Title: Splicing factor U2AF 26 kDa subunit (U2af1l4) in Mus musculus

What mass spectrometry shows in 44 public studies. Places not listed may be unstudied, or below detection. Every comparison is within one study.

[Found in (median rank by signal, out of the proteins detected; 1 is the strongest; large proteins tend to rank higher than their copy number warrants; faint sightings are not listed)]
  activated B cells	#860 of 7800 (2 studies, 800 to 920)
  cytotoxic T cells	#1200 of 6800 (2 studies, 1100 to 1200)
  glomerulus	#1200 of 7400 (2 studies, 670 to 1800)
  T cells	#1200 of 6100 (3 studies, 500 to 4300)
  hematopoietic progenitor cells	#1400 of 6600 (1 study)
  Th17 cells	#1100 of 3100 (1 study)
  testis	#2000 of 7900 (2 studies, 1600 to 2400)
  primary neurons	#2200 of 9200 (1 study)
  spinal cord stem cell cultures	#2100 of 7700 (1 study)
  pancreatic islets	#3300 of 8500 (2 studies, 2000 to 4500)
  microglia	#3100 of 7400 (3 studies, 1600 to 5000)
  colon (Mus musculus with Citrobacter rodentium)	#2600 of 4700 (1 study)
  naive CD4+ T cells	#2600 of 4500 (1 study)
  colon	#3900 of 9400 (2 studies, 2100 to 5800)
  liver-recruited macrophages	#2800 of 4600 (1 study)
  GT1-7 cells	#2700 of 4200 (1 study)
  hippocampus	#3600 of 7200 (2 studies, 3500 to 3700)
  cerebellum	#3500 of 6000 (1 study)
  liver	#3600 of 6500 (5 studies, 2900 to 5400)
  brain	#3800 of 6700 (2 studies, 3200 to 4400)
  kidney glomerulus	#4400 of 8800 (1 study)
  CD4+ T cells	#4000 of 6700 (2 studies, 3300 to 4700)
  spleen	#4900 of 8600 (2 studies, 4400 to 5400)
  bone marrow-derived macrophages	#4900 of 7800 (1 study)
  cortical neurons	#4600 of 6900 (1 study)

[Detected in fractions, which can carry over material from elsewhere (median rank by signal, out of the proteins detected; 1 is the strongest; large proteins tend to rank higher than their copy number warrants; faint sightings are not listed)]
  bone marrow, membranes	#1300 of 8500 (1 study)
  bone marrow, cytoplasm	#1200 of 7300 (1 study)

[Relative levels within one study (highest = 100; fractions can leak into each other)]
  microglia 100, BV-2 cells 6
  fractions of neural stem cells: nucleus 100, whole 24, cytosol 19

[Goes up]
  anti-IgM (40 h) vs naive, in B cells purified from lymph nodes of adult C57BL/6 mice: 2.1-fold (n=3)

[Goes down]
  Myc knockout vs control, in splenic follicular B cells from mice, sorted and activated in culture with anti-IgM and IL-4 for 24 h: 1.6-fold (n=3)
  TLR9 ligand added vs none, in wild-type B cells stimulated with anti-IgM and anti-CD40, in splenic CD23+ B cells from mice, purified and stimulated in vitro: 1.4-fold (n=4)
  TLR9 ligand added vs none, in Rock1 knockout B cells stimulated with anti-IgM and anti-CD40, in splenic CD23+ B cells from mice, purified and stimulated in vitro: 1.5-fold (n=4)
  anti-CD40 + IL-4 (40 h) vs naive, in B cells purified from lymph nodes of adult C57BL/6 mice: 1.9-fold (n=3)
  postnatal day 5 vs day 2, in oocytes isolated from mouse ovaries: 2.1-fold (n=6)

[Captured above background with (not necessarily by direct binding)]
  anti-RBM5 mouse antibody pull-down vs no-antibody control, R6/2 model, in brain tissue of wild-type and R6/2 Huntington's disease model mice, co-immunoprecipitation: quantified only in HD RBM5 mouse Ab (n=4)

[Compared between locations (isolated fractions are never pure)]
  nucleus vs whole cell input, in mouse neural stem cells: 4-fold higher (n=4)
  nucleus vs cytosol, in mouse neural stem cells: 4.4-fold higher (n=4)